# Chlorocebus sabaeus TK1 – Thymidine kinase [A0A0D9S442]

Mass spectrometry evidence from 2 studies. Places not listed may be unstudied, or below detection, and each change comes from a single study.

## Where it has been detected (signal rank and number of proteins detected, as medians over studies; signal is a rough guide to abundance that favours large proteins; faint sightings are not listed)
  COS-7 cells [rank 2000 of 7900 (1 study)]
  Vero E6 cells [rank 3600 of 6100 (1 study)]

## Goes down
  SARS-CoV-2 infection (24 h) vs mock [Vero E6 African green monkey kidney cells]: 1.4× (n=3)